**Sus scrofa A0A286ZJL9 (Ig-like domain-containing protein)**

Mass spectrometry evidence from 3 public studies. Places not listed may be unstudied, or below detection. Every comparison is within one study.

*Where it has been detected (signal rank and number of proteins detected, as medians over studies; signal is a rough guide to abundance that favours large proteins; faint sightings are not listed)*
- lung; no. 1600 of 6100 (1 study)

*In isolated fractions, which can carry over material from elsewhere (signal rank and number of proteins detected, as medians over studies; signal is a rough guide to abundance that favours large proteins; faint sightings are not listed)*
- blood plasma, depleted of abundant proteins; no. 91 of 1100 (1 study)
- liver, microsomes; no. 370 of 1600 (1 study)